# Proteome of FACS-isolated nucleoli from human HCT-116 cells expressing GFP-tagged nucleophosmin and a GFP nanobody (1 to 241 of 966)

Nucleoli were crosslinked with formaldehyde and isolated by fluorescence-activated sorting from human HCT-116 colorectal carcinoma cells. The cells carry a GFP tag on the endogenous nucleophosmin (NPM1) gene, a scaffold protein of the nucleolar granular component. These cells also express an anti-GFP nanobody with no killswitch fused to it, which binds GFP-NPM1 without altering nucleolar dynamics and serves as the control condition. The killswitch itself is a synthetic, hydrophobic, self-associating micropeptide designed to arrest the dynamics of condensates.

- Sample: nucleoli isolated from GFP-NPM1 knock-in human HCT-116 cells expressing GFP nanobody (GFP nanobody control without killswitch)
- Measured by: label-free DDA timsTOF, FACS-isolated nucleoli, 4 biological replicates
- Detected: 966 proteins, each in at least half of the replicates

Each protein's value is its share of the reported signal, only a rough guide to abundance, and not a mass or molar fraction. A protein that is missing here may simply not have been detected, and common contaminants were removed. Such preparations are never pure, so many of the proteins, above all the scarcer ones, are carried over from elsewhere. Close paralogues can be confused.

- H2AC6, Histone H2A type 1-C  54000 ppm, annotated in: nucleus and chromosome
- NCL, Nucleolin  51000 ppm, annotated in: nucleus and nucleolus
- H2BC4, Histone H2B type 1-C/E/F/G/I  37000 ppm, annotated in: nucleus and chromosome
- DDX21, Nucleolar RNA helicase 2  37000 ppm, annotated in: nucleus and nucleolus
- NOLC1, Nucleolar and coiled-body phosphoprotein 1  32000 ppm, annotated in: nucleus and nucleolus
- H1-4/H1-3, Histone H1.4  26000 ppm, annotated in: nucleus and chromosome
- RSL1D1, Ribosomal L1 domain-containing protein 1  20000 ppm, annotated in: nucleus and nucleolus
- NOP2, 28S rRNA (cytosine(4447)-C(5))-methyltransferase  17000 ppm, annotated in: nucleus and nucleolus
- NPM1, Nucleophosmin  13000 ppm, annotated in: nucleus and nucleolus
- HMGB1/HMGB1P1, High mobility group protein B1  13000 ppm, annotated in: nucleus and chromosome
- FBL, rRNA 2'-O-methyltransferase fibrillarin  13000 ppm, annotated in: nucleus and nucleolus
- NOP58, Nucleolar protein 58  10000 ppm, annotated in: nucleus and nucleolus
- HNRNPU, Heterogeneous nuclear ribonucleoprotein U  9700 ppm, annotated in: nucleus and chromosome
- H1-2, Histone H1.2  9100 ppm, annotated in: nucleus and chromosome
- HMGA1, High mobility group protein HMG-I/HMG-Y  8600 ppm, annotated in: nucleus and chromosome
- KRR1, KRR1 small subunit processome component homolog  8500 ppm, annotated in: nucleus and nucleolus
- SSRP1, FACT complex subunit SSRP1  7600 ppm, annotated in: nucleus and nucleolus
- TRIM28, Transcription intermediary factor 1-beta  7600 ppm, annotated in: nucleus
- H2BC21, Histone H2B type 2-E  7500 ppm, annotated in: nucleus and chromosome
- TOP1, DNA topoisomerase 1  7200 ppm, annotated in: nucleus and nucleolus
- H2AZ1/H2AZ2, Histone H2A.Z  7100 ppm, annotated in: nucleus and chromosome
- TCOF1, Treacle protein  7100 ppm, annotated in: nucleus and nucleolus
- ILF3, Interleukin enhancer-binding factor 3  6000 ppm, annotated in: nucleus and nucleolus
- LYAR, Cell growth-regulating nucleolar protein  6000 ppm, annotated in: nucleus and nucleolus
- MKI67, Proliferation marker protein Ki-67  5900 ppm, annotated in: chromosome and nucleus
- NAT10, RNA cytidine acetyltransferase  5900 ppm, annotated in: nucleus and nucleolus
- H4C1, Histone H4  5700 ppm, annotated in: nucleus and chromosome
- RRP1B, Ribosomal RNA processing protein 1 homolog B  5700 ppm, annotated in: nucleus and nucleolus
- WDR43, WD repeat-containing protein 43  5600 ppm, annotated in: nucleus and nucleolus
- SNU13, NHP2-like protein 1  5500 ppm, annotated in: nucleus and nucleolus
- HNRNPA1/HNRNPA1L3/HNRNPA1L2, Heterogeneous nuclear ribonucleoprotein A1  5100 ppm, annotated in: nucleus and cytoplasm
- UBC/UBB/RPS27A/…, Polyubiquitin-C  5000 ppm, annotated in: cytoplasm and nucleus
- NOP56, Nucleolar protein 56  4900 ppm, annotated in: nucleus and nucleolus
- MYBBP1A, Myb-binding protein 1A  4800 ppm, annotated in: cytoplasm and nucleus
- DKC1, H/ACA ribonucleoprotein complex subunit DKC1  4600 ppm, annotated in: nucleus and nucleolus
- HNRNPD, Heterogeneous nuclear ribonucleoprotein D0  4500 ppm, annotated in: nucleus and cytoplasm
- RPL23A, Large ribosomal subunit protein uL23  4500 ppm, annotated in: cytoplasm and nucleus
- RRP15, RRP15-like protein  4500 ppm
- POLR1G, DNA-directed RNA polymerase I subunit RPA34  4400 ppm, annotated in: nucleus and nucleolus
- XRCC5, X-ray repair cross-complementing protein 5  4300 ppm, annotated in: nucleus and nucleolus
- CEBPZ, CCAAT/enhancer-binding protein zeta  4300 ppm, annotated in: nucleus
- SUPT16H, FACT complex subunit SPT16  4200 ppm, annotated in: nucleus and chromosome
- PPIA, Peptidyl-prolyl cis-trans isomerase A  4100 ppm, annotated in: cytoplasm and secreted
- HMGB2, High mobility group protein B2  4000 ppm, annotated in: nucleus and chromosome
- SUB1, Activated RNA polymerase II transcriptional coactivator p15  3900 ppm, annotated in: nucleus
- XRCC6, X-ray repair cross-complementing protein 6  3900 ppm, annotated in: nucleus and chromosome
- ILF2, Interleukin enhancer-binding factor 2  3900 ppm, annotated in: nucleus and nucleolus
- HNRNPC, Heterogeneous nuclear ribonucleoproteins C1/C2  3600 ppm, annotated in: nucleus
- NOP14, Nucleolar protein 14  3600 ppm, annotated in: nucleus and nucleolus
- H3C1/H3-3A/H3C15/…, Histone H3.1  3500 ppm, annotated in: nucleus and chromosome
- BRIX1, Ribosome biogenesis protein BRX1 homolog  3400 ppm, annotated in: nucleus and nucleolus
- CCDC86, Coiled-coil domain-containing protein 86  3400 ppm, annotated in: nucleus and chromosome
- APEX1, DNA repair nuclease/redox regulator APEX1  3300 ppm, annotated in: nucleus and nucleolus
- RBM28, RNA-binding protein 28  3300 ppm, annotated in: nucleus and nucleolus
- EXOSC10, Exosome complex component 10  3300 ppm, annotated in: cytoplasm and nucleus
- H2AC21, Histone H2A type 2-B  3300 ppm, annotated in: nucleus and chromosome
- HNRNPDL, Heterogeneous nuclear ribonucleoprotein D-like  3200 ppm, annotated in: nucleus and cytoplasm
- RPL7A, Large ribosomal subunit protein eL8  3100 ppm, annotated in: cytoplasm
- RRP12, RRP12-like protein  3100 ppm, annotated in: nucleus and nucleolus
- PDCD11, Protein RRP5 homolog  3000 ppm, annotated in: nucleus and nucleolus
- DDX27, Probable ATP-dependent RNA helicase DDX27  2900 ppm, annotated in: nucleus and nucleolus
- MAK16, Protein MAK16 homolog  2900 ppm, annotated in: nucleus and nucleolus
- RPL6, Large ribosomal subunit protein eL6  2800 ppm, annotated in: cytoplasm and cytosol
- TBL3, Transducin beta-like protein 3  2800 ppm, annotated in: nucleus and nucleolus
- RPS14, Small ribosomal subunit protein uS11  2800 ppm, annotated in: cytoplasm and nucleus
- RPL5, Large ribosomal subunit protein uL18  2800 ppm, annotated in: cytoplasm and nucleus
- RPS3A, Small ribosomal subunit protein eS1  2600 ppm, annotated in: cytoplasm and nucleus
- DNTTIP2, Deoxynucleotidyltransferase terminal-interacting protein 2  2600 ppm, annotated in: nucleus and nucleolus
- EBNA1BP2, Probable rRNA-processing protein EBP2  2600 ppm, annotated in: nucleus and nucleolus
- MPHOSPH10, U3 small nucleolar ribonucleoprotein protein MPP10  2600 ppm, annotated in: nucleus and nucleolus
- RRS1, Ribosome biogenesis regulatory protein homolog  2500 ppm, annotated in: nucleus and nucleolus
- TXN, Thioredoxin  2500 ppm, annotated in: nucleus and cytoplasm
- RPL31, Large ribosomal subunit protein eL31  2500 ppm, annotated in: cytoplasm
- SRSF3, Serine/arginine-rich splicing factor 3  2500 ppm, annotated in: nucleus and cytoplasm
- NOL7, U3 small nucleolar RNA-associated protein NOL7  2500 ppm, annotated in: nucleus and nucleolus
- UBTF, Nucleolar transcription factor 1  2400 ppm, annotated in: nucleus and nucleolus
- GNL3, Guanine nucleotide-binding protein-like 3  2400 ppm, annotated in: nucleus and nucleolus
- SRSF2, Serine/arginine-rich splicing factor 2  2400 ppm, annotated in: nucleus and nucleoplasm
- PARP1, Poly [ADP-ribose] polymerase 1  2300 ppm, annotated in: chromosome and nucleus
- DDX10, Probable ATP-dependent RNA helicase DDX10  2300 ppm, annotated in: cytoplasm and nucleus
- DDX24, ATP-dependent RNA helicase DDX24  2300 ppm, annotated in: cytoplasm and nucleus
- RPF2, Ribosome production factor 2 homolog  2300 ppm, annotated in: nucleus and nucleolus
- RPL4, Large ribosomal subunit protein uL4  2300 ppm, annotated in: cytoplasm
- RPL27, Large ribosomal subunit protein eL27  2300 ppm, annotated in: cytoplasm and cytosol
- HP1BP3, Heterochromatin protein 1-binding protein 3  2200 ppm, annotated in: nucleus and chromosome
- GPATCH4, G patch domain-containing protein 4  2200 ppm
- HNRNPA2B1, Heterogeneous nuclear ribonucleoproteins A2/B1  2200 ppm, annotated in: nucleus and nucleoplasm
- RPS5, Small ribosomal subunit protein uS7  2200 ppm, annotated in: cytoplasm and nucleus
- NOC3L, Nucleolar complex protein 3 homolog  2100 ppm, annotated in: nucleus and nucleolus
- UTP14A, U3 small nucleolar RNA-associated protein 14 homolog A  2100 ppm, annotated in: nucleus and nucleolus
- LLPH, Protein LLP homolog  2100 ppm, annotated in: nucleus and nucleolus
- FTSJ3, pre-rRNA 2'-O-ribose RNA methyltransferase FTSJ3  2100 ppm, annotated in: nucleus and nucleolus
- RSL24D1, Probable ribosome biogenesis protein RLP24  2100 ppm, annotated in: nucleus and nucleolus
- BMS1, Ribosome biogenesis protein BMS1 homolog  2000 ppm, annotated in: nucleus and nucleolus
- CCDC137, Coiled-coil domain-containing protein 137  2000 ppm, annotated in: chromosome
- RPL17, Large ribosomal subunit protein uL22  2000 ppm, annotated in: cytoplasm
- RRP9, U3 small nucleolar RNA-interacting protein 2  1900 ppm, annotated in: nucleus and nucleolus
- REXO4, RNA exonuclease 4  1900 ppm, annotated in: nucleus and nucleolus
- FUS, RNA-binding protein FUS  1900 ppm, annotated in: nucleus
- NIFK, MKI67 FHA domain-interacting nucleolar phosphoprotein  1900 ppm, annotated in: nucleus and nucleolus
- RPL12, Large ribosomal subunit protein uL11  1900 ppm, annotated in: cytoplasm
- RPL3, Large ribosomal subunit protein uL3  1900 ppm, annotated in: nucleus and nucleolus
- RPL26, Large ribosomal subunit protein uL24  1900 ppm, annotated in: cytoplasm
- UTP3, Something about silencing protein 10  1900 ppm, annotated in: nucleus and nucleolus
- SUMO2, Small ubiquitin-related modifier 2  1900 ppm, annotated in: nucleus and pml body
- DDX47, Probable ATP-dependent RNA helicase DDX47  1900 ppm, annotated in: nucleus and nucleolus
- KRI1, Protein KRI1 homolog  1900 ppm
- NOP16, Nucleolar protein 16  1900 ppm, annotated in: nucleus and nucleolus
- DDX18, ATP-dependent RNA helicase DDX18  1800 ppm, annotated in: nucleus and nucleolus
- RPS11, Small ribosomal subunit protein uS17  1800 ppm, annotated in: cytoplasm and nucleus
- NOP10, H/ACA ribonucleoprotein complex subunit 3  1800 ppm, annotated in: nucleus and nucleolus
- FEN1, Flap endonuclease 1  1800 ppm, annotated in: nucleus and nucleolus
- DHX9, ATP-dependent RNA helicase A  1700 ppm, annotated in: nucleus and nucleoplasm
- RPS28, Small ribosomal subunit protein eS28  1700 ppm, annotated in: cytoplasm and cytosol
- TOP2A, DNA topoisomerase 2-alpha  1700 ppm, annotated in: cytoplasm and nucleus
- NONO, Non-POU domain-containing octamer-binding protein  1700 ppm, annotated in: nucleus and nucleolus
- RRP8, Ribosomal RNA-processing protein 8  1700 ppm, annotated in: nucleus and nucleolus
- RPL32, Large ribosomal subunit protein eL32  1700 ppm, annotated in: cytoplasm
- RPS16, Small ribosomal subunit protein uS9  1700 ppm, annotated in: cytoplasm and nucleus
- SURF6, Surfeit locus protein 6  1700 ppm, annotated in: nucleus and nucleoplasm
- NSA2, Ribosome biogenesis protein NSA2 homolog  1600 ppm, annotated in: nucleus and nucleolus
- DCAF13, DDB1- and CUL4-associated factor 13  1600 ppm, annotated in: nucleus and nucleolus
- ACTG1, Actin, cytoplasmic 2  1600 ppm, annotated in: cytoplasm and cytoskeleton
- TAF15, TATA-binding protein-associated factor 2N  1600 ppm, annotated in: nucleus and cytoplasm
- HMGB3, High mobility group protein B3  1600 ppm, annotated in: nucleus and chromosome
- SRP14, Signal recognition particle 14 kDa protein  1600 ppm, annotated in: cytoplasm
- GAPDH, Glyceraldehyde-3-phosphate dehydrogenase  1600 ppm, annotated in: cytoplasm and cytosol
- DSP, Desmoplakin  1600 ppm, annotated in: cell junction and desmosome
- RPLP2, Large ribosomal subunit protein P2  1600 ppm
- ENO1, Alpha-enolase  1600 ppm, annotated in: cytoplasm and cell membrane
- CFL1, Cofilin-1  1600 ppm, annotated in: nucleus and cytoplasm
- SSB, Lupus La protein  1500 ppm, annotated in: nucleus
- USP36, Ubiquitin carboxyl-terminal hydrolase 36  1500 ppm, annotated in: nucleus and nucleolus
- NOP53, Ribosome biogenesis protein NOP53  1500 ppm, annotated in: nucleus and nucleolus
- RFC1, Replication factor C subunit 1  1500 ppm, annotated in: nucleus
- H2AC18/H2AC20, Histone H2A type 2-A  1500 ppm, annotated in: nucleus and chromosome
- CBX3, Chromobox protein homolog 3  1500 ppm, annotated in: nucleus
- WDR46, WD repeat-containing protein 46  1500 ppm, annotated in: nucleus and nucleolus
- DDX5, Probable ATP-dependent RNA helicase DDX5  1500 ppm, annotated in: nucleus and nucleolus
- VRK1, Serine/threonine-protein kinase VRK1  1500 ppm, annotated in: nucleus and cytoplasm
- SFPQ, Splicing factor, proline- and glutamine-rich  1500 ppm, annotated in: nucleus and cytoplasm
- HSPA8, Heat shock cognate 71 kDa protein  1500 ppm, annotated in: cytoplasm and melanosome
- RPL7L1, Ribosomal protein uL30-like  1500 ppm
- DHX37, Probable ATP-dependent RNA helicase DHX37  1500 ppm, annotated in: nucleus and nucleolus
- HNRNPAB, Heterogeneous nuclear ribonucleoprotein A/B  1500 ppm, annotated in: nucleus and cytoplasm
- UTP15, U3 small nucleolar RNA-associated protein 15 homolog  1400 ppm, annotated in: nucleus and nucleolus
- RPL29, Large ribosomal subunit protein eL29  1400 ppm, annotated in: cytoplasm
- PTBP1, Polypyrimidine tract-binding protein 1  1400 ppm, annotated in: nucleus
- AATF, Protein AATF  1400 ppm, annotated in: nucleus and nucleolus
- EXOSC3, Exosome complex component RRP40  1400 ppm, annotated in: cytoplasm and nucleus
- S100A9, Protein S100-A9  1400 ppm, detected in 3 of 4, annotated in: secreted and cytoplasm
- GTF2F1, General transcription factor IIF subunit 1  1400 ppm, annotated in: nucleus
- RBM34, RNA-binding protein 34  1400 ppm, annotated in: nucleus and nucleolus
- RPL35, Large ribosomal subunit protein uL29  1300 ppm, annotated in: cytoplasm
- ISG20L2, Interferon-stimulated 20 kDa exonuclease-like 2  1300 ppm, annotated in: nucleus and nucleolus
- RPS8, Small ribosomal subunit protein eS8  1300 ppm, annotated in: cytoplasm and membrane
- DDX49, Probable ATP-dependent RNA helicase DDX49  1300 ppm, annotated in: nucleus and nucleolus
- PSIP1, PC4 and SFRS1-interacting protein  1300 ppm, annotated in: nucleus
- RPL11, Large ribosomal subunit protein uL5  1300 ppm, annotated in: nucleus and nucleolus
- ESF1, ESF1 homolog  1300 ppm, annotated in: nucleus and nucleolus
- PRDX1, Peroxiredoxin-1  1300 ppm, annotated in: cytoplasm and melanosome
- UTP25, U3 small nucleolar RNA-associated protein 25 homolog  1300 ppm, annotated in: nucleus and nucleolus
- WDR12, Ribosome biogenesis protein WDR12  1300 ppm, annotated in: nucleus and nucleolus
- SPTY2D1, Protein SPT2 homolog  1200 ppm, annotated in: nucleus and nucleolus
- GFP-nb-FtoG  1200 ppm
- EEF1A1/EEF1A1P5, Elongation factor 1-alpha 1  1200 ppm, annotated in: cytoplasm and nucleus
- NPM3, Nucleoplasmin-3  1200 ppm, annotated in: nucleus and nucleolus
- ADAR, Double-stranded RNA-specific adenosine deaminase  1200 ppm, annotated in: cytoplasm and nucleus
- PFN1, Profilin-1  1200 ppm, annotated in: cytoplasm and cytoskeleton
- RPL36, Large ribosomal subunit protein eL36  1200 ppm, annotated in: cytoplasm and cytosol
- RBMX, RNA-binding motif protein, X chromosome  1200 ppm, annotated in: nucleus
- KHDRBS1, KH domain-containing, RNA-binding, signal transduction-associated protein 1  1200 ppm, annotated in: nucleus and cytoplasm
- GTPBP4, GTP-binding protein 4  1200 ppm, annotated in: nucleus and nucleolus
- RPS3, Small ribosomal subunit protein uS3  1200 ppm, annotated in: cytoplasm and nucleus
- PDS5A, Sister chromatid cohesion protein PDS5 homolog A  1100 ppm, annotated in: nucleus
- ABT1, Activator of basal transcription 1  1100 ppm, annotated in: nucleus and nucleolus
- PARN, Poly(A)-specific ribonuclease PARN  1100 ppm, annotated in: nucleus and cytoplasm
- MACROH2A1, Core histone macro-H2A.1  1100 ppm, annotated in: nucleus and chromosome
- NKRF, NF-kappa-B-repressing factor  1100 ppm, annotated in: nucleus and nucleolus
- ALYREF, THO complex subunit 4  1100 ppm, annotated in: nucleus and cytoplasm
- RPS19BP1, Active regulator of SIRT1  1100 ppm, annotated in: nucleus and nucleolus
- MTREX, Exosome RNA helicase MTR4  1100 ppm, annotated in: nucleus and nucleoplasm
- PINX1, PIN2/TERF1-interacting telomerase inhibitor 1  1100 ppm, annotated in: nucleus and nucleolus
- SRSF5, Serine/arginine-rich splicing factor 5  1000 ppm, annotated in: nucleus
- RPL7, Large ribosomal subunit protein uL30  1000 ppm, annotated in: cytoplasm
- UTP11, Probable U3 small nucleolar RNA-associated protein 11  1000 ppm, annotated in: nucleus and nucleolus
- SRFBP1, Serum response factor-binding protein 1  1000 ppm, annotated in: cytoplasm and perinuclear region
- BYSL, Bystin  1000 ppm, annotated in: cytoplasm and nucleus
- ERH, Enhancer of rudimentary homolog  1000 ppm, annotated in: nucleus
- RRP1, Ribosomal RNA processing protein 1 homolog A  1000 ppm, annotated in: nucleus and nucleolus
- LMNA, Prelamin-A/C  1000 ppm, annotated in: nucleus and nucleoplasm
- HDGF, Hepatoma-derived growth factor  1000 ppm, annotated in: nucleus and cytoplasm
- SRRM1, Serine/arginine repetitive matrix protein 1  1000 ppm, annotated in: nucleus
- RPL27A, Large ribosomal subunit protein uL15  1000 ppm, annotated in: cytoplasm
- HDGFL2, Hepatoma-derived growth factor-related protein 2  990 ppm, annotated in: nucleus and cytoplasm
- TOP2B, DNA topoisomerase 2-beta  970 ppm, annotated in: nucleus and nucleolus
- SRSF1, Serine/arginine-rich splicing factor 1  960 ppm, annotated in: cytoplasm and nucleus
- HEATR1, HEAT repeat-containing protein 1  950 ppm, annotated in: nucleus and nucleolus
- NHP2, H/ACA ribonucleoprotein complex subunit 2  940 ppm, annotated in: nucleus and nucleolus
- HSP90AB1, Heat shock protein HSP 90-beta  940 ppm, annotated in: cytoplasm and melanosome
- DHX15, ATP-dependent RNA helicase DHX15  940 ppm, annotated in: nucleus and nucleolus
- GNL2, Nucleolar GTP-binding protein 2  930 ppm, annotated in: nucleus and nucleolus
- ALDOA, Fructose-bisphosphate aldolase A  930 ppm, annotated in: cytoplasm and myofibril
- SF3B2, Splicing factor 3B subunit 2  930 ppm, annotated in: nucleus
- TMPO, Lamina-associated polypeptide 2, isoforms beta/gamma  920 ppm, annotated in: nucleus and cytoplasm
- HSPA1A/HSPA1B, Heat shock 70 kDa protein 1A  920 ppm, annotated in: cytoplasm and nucleus
- KPNA2, Importin subunit alpha-1  920 ppm, annotated in: cytoplasm and nucleus
- MDC1, Mediator of DNA damage checkpoint protein 1  920 ppm, annotated in: nucleus and chromosome
- HSPB1, Heat shock protein beta-1  920 ppm, annotated in: cytoplasm and nucleus
- RCC2, Protein RCC2  920 ppm, annotated in: nucleus and nucleolus
- GAR1, H/ACA ribonucleoprotein complex subunit 1  920 ppm, annotated in: nucleus and nucleolus
- RPL21, Large ribosomal subunit protein eL21  910 ppm, annotated in: cytoplasm and cytosol
- RPL23, Large ribosomal subunit protein uL14  910 ppm, annotated in: cytoplasm
- H1-0, Histone H1.0  900 ppm, annotated in: nucleus and chromosome
- WDR74, WD repeat-containing protein 74  900 ppm, annotated in: nucleus and nucleolus
- NOL8, Nucleolar protein 8  890 ppm, annotated in: nucleus and nucleolus
- SMARCA5, SWI/SNF-related matrix-associated actin-dependent regulator of chromatin subfamily A member 5  860 ppm, annotated in: nucleus and chromosome
- RPS27, Small ribosomal subunit protein eS27  860 ppm, annotated in: cytoplasm and nucleus
- RPL8, Large ribosomal subunit protein uL2  860 ppm, annotated in: cytoplasm
- DDX31, ATP-dependent DNA helicase DDX31  860 ppm, annotated in: nucleus and nucleolus
- ZRANB2, Zinc finger Ran-binding domain-containing protein 2  850 ppm, annotated in: nucleus
- SF1, Splicing factor 1  850 ppm, annotated in: nucleus
- SLTM, SAFB-like transcription modulator  850 ppm, annotated in: nucleus
- EWSR1, RNA-binding protein EWS  830 ppm, annotated in: nucleus and cytoplasm
- HNRNPA3, Heterogeneous nuclear ribonucleoprotein A3  830 ppm, annotated in: nucleus
- MIF, Macrophage migration inhibitory factor  830 ppm, annotated in: secreted and cytoplasm
- RPL18, Large ribosomal subunit protein eL18  810 ppm, annotated in: cytoplasm and cytosol
- POLA1, DNA polymerase alpha catalytic subunit  810 ppm, detected in 3 of 4, annotated in: nucleus and cytoplasm
- RPL13A, Large ribosomal subunit protein uL13  800 ppm, annotated in: cytoplasm
- RPL13, Large ribosomal subunit protein eL13  800 ppm, annotated in: cytoplasm
- RPF1, Ribosome production factor 1  790 ppm, annotated in: nucleus and nucleolus
- RPL10A, Large ribosomal subunit protein uL1  790 ppm, annotated in: cytoplasm
- DDX42, ATP-dependent RNA helicase DDX42  790 ppm, annotated in: cytoplasm and nucleus
- DDX54, ATP-dependent RNA helicase DDX54  780 ppm, annotated in: nucleus and nucleolus
- RPS4X, Small ribosomal subunit protein eS4, X isoform  780 ppm, annotated in: cytoplasm and nucleus
- H1-10, Histone H1.10  780 ppm, annotated in: nucleus and chromosome
- EZR, Ezrin  770 ppm, annotated in: apical cell membrane and cell projection
- RPL9, Large ribosomal subunit protein uL6  770 ppm, annotated in: cytoplasm
- EIF5A/EIF5AL1, Eukaryotic translation initiation factor 5A-1  760 ppm, annotated in: cytoplasm and nucleus
- SRSF7, Serine/arginine-rich splicing factor 7  760 ppm, annotated in: nucleus and cytoplasm
- THRAP3, Thyroid hormone receptor-associated protein 3  760 ppm, annotated in: nucleus and nucleoplasm

Ribosome biogenesis factors such as nucleolin, DDX21, NOLC1, RSL1D1, NOP2, fibrillarin and NOP58 rank high, as expected for the nucleolus. However, histone H2A is the single most abundant protein, and histones, linker histones and chromatin proteins such as HMGB1, HMGA1, TOP1 and the FACT complex are equally or more abundant than most nucleolar markers, including NPM1. The isolated material is therefore not purely nucleolar and most likely includes chromatin crosslinked to the nucleolar periphery.